Title: Annotated metabolites in the gills of adult female common prawns (Palaemon serratus)

Gills were dissected from mature, gravid female common prawns caught off the Normandy coast in winter and matched for size and moult stage. Each organ was extracted in 75% methanol and profiled by untargeted reversed-phase liquid chromatography–mass spectrometry in positive ion mode. The study was designed to see how much the metabolome differs between organs and between the sexes in this ecotoxicology model species. Annotations are putative matches to library spectra.

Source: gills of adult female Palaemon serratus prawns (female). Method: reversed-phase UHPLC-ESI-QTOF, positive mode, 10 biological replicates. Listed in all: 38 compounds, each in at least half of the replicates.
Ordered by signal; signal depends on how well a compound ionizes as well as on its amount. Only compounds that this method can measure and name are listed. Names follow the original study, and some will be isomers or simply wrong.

LPC 20:5
Guanosine
LPC 22:6
LPC 16:1
Glutathione disulfide
dGMP
LPC 18:1
dAMP
Glutamyl-leucine
Ile-Val
Glycylleucine
LPC 22:5
Mannose 1-phosphate
GMP
cGMP
Phenylalanyl-glutamic acid
LPC 18:2
LPE 18:0
LPE 18:1
CAR 5:0
Glu-Phe
Riboflavin
Glycyl-Phenylalanine
6-Hydroxymelatonin
LPC 18:4
Val-Tyr
N-Formylhistidine
LPC 18:3
Leu-Trp
Phe-Pro
Pantothenic acid
Valyl-tryptophan
Tyr-Pro
Kynurenine
S-Adenosylhomocysteine
LPC 20:2
LPC 17:0
D-Phenylalanine

Lysophosphatidylcholines with long omega-3 chains (20:5 and 22:6) lead the list, together with guanosine and oxidized glutathione. Gills are perfused with haemolymph, so part of the signal may come from circulating fluid.